## LARP1 HTH La-type RNA-binding domain-containing protein in Gallus gallus [A0A1D5PFY6]

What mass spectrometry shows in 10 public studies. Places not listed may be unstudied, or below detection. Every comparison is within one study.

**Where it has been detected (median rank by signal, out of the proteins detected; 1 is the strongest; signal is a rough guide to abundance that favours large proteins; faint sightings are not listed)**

bursa of Fabricius (Gallus gallus with Reticuloendotheliosis virus)  no. 380 of 5600 (1 study)
DT40 cells  no. 620 of 5100 (2 studies, 470 to 780)
midbrain  no. 860 of 5800 (1 study)
liver  no. 1000 of 5300 (1 study)
embryonic fibroblasts  no. 710 of 2300 (1 study)
brain  no. 1200 of 6300 (1 study)
chondrogenic micromass culture  no. 1800 of 5900 (1 study)

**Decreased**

chondrogenic micromass cultures from chicken embryonic limb bud chondroprogenitor cells | day 6 vs day 1 of chondrogenic culture | 1.9-fold (n=3)

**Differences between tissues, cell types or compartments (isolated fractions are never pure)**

Gallus gallus embryo cells | migrasomes (trypsin) vs cell body | 1.4-fold lower (n=2)

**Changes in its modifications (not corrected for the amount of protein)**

S189+S193 phosphorylation (A0A3Q3ACZ0): chicken embryos (blastoderm) | 4 h incubation at 37.8 °C vs diapause | 1.8-fold higher (n=3)
T407 phosphorylation (A0A3Q3ACZ0): chicken embryos (blastoderm) | 4 h incubation at 37.8 °C vs diapause | 1.3-fold higher (n=3)